# MINPP1 (Multiple inositol polyphosphate phosphatase 1) in Bos taurus

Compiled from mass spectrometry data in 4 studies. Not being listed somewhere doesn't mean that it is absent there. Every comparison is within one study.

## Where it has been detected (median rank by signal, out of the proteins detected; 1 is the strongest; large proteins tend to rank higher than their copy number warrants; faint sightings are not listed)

kefir (microbial community with Bos taurus) [no. 260 of 390 (1 study)]
cottage cheese (microbial community with Bos taurus) [no. 440 of 700 (1 study)]
granulosa cells [no. 1100 of 4100 (1 study)]
submandibular gland [no. 2100 of 3100 (1 study)]
myoblasts [no. 3300 of 4800 (1 study)]